Title: G1TUE0 Fumarate hydratase, mitochondrial in Oryctolagus cuniculus

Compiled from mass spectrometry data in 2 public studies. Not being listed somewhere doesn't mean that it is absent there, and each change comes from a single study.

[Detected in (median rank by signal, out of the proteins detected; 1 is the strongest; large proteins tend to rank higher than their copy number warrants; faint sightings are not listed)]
- heart left ventricle  rank 70 of 4300 (1 study)
- liver (Oryctolagus cuniculus with Rabbit haemorrhagic disease virus)  rank 150 of 1200 (1 study)
- liver  rank 180 of 1100 (1 study)